**Olfml2a (Olfactomedin-like 2A), Rattus norvegicus**

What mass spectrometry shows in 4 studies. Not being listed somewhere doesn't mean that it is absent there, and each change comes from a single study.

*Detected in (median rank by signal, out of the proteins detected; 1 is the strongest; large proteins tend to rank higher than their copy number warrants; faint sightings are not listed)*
* cerebrospinal fluid — #260 of 480 (1 study)
* bronchoalveolar lavage fluid — #670 of 1100 (1 study)
* glomerulus — #2700 of 6200 (1 study)

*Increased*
* 1 day of differentiation vs undifferentiated myoblasts [membrane-enriched fraction of rat L6 myoblast cell line differentiated into myotubes]: 1.5x (n=3)
* 3 days of differentiation vs undifferentiated myoblasts [membrane-enriched fraction of rat L6 myoblast cell line differentiated into myotubes]: 1.7x (n=3)
* 7-day myotubes vs undifferentiated myoblasts [membrane-enriched fraction of rat L6 myoblast cell line differentiated into myotubes]: 2x (n=3)

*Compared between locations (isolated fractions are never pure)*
* tubules vs glomeruli, after ex vivo perifusion [Rattus norvegicus]: quantified only in glomeruli (n=3)